YML037C (Uncharacterized protein YML037C) in Saccharomyces cerevisiae [Q03703]

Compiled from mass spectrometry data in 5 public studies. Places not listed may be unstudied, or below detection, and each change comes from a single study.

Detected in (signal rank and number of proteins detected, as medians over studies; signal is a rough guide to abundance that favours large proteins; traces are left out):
- cultured cells	#2200 of 3500 (3 studies, 1800 to 2600)

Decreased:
- atg13 pho81 double deletion vs wild type, both under nitrogen starvation, in Saccharomyces cerevisiae W303-derived yeast cells: quantified only in WT N-starved (n=3)

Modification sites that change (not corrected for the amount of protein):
- S252 phosphorylation (Q03703): nitrogen starvation vs exponential growth, wild type, in Saccharomyces cerevisiae wild-type cells grown in synthetic dextrose complete medium: 2.2x lower (n=6)